# PF3D7_1448900, Uncharacterized protein, Plasmodium falciparum

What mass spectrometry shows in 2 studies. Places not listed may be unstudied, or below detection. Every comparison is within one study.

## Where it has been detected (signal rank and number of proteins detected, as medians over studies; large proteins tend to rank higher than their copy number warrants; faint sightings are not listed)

- gametocytes | #960 of 4300 (1 study)
- cultured cells | #1300 of 4100 (1 study)
- stage V gametocytes | #1100 of 2300 (1 study)

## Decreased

- Plasmodium falciparum gametocytes in cultured human red blood cells | GD1 knockout vs wild type, day 5 | 2x (n=5)